# Ubiquinol-cytochrome c reductase iron-sulfur subunit (petA), Burkholderia cenocepacia [B4E651]

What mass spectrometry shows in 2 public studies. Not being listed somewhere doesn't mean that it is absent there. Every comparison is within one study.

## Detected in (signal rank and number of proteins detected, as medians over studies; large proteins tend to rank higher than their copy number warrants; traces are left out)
- cultured cells | rank 490 of 2200 (2 studies, 390 to 580)

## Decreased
- Burkholderia cenocepacia K56-2 whole cells grown in LB; pglL deletion vs wild type: 1.9× (n=5)
- Burkholderia cenocepacia K56-2 whole cells grown in LB; OGC deletion vs wild type: 2.3× (n=5)
- Burkholderia cenocepacia K56-2 whole cells grown in LB; pglL and OGC double deletion vs wild type: 2× (n=5)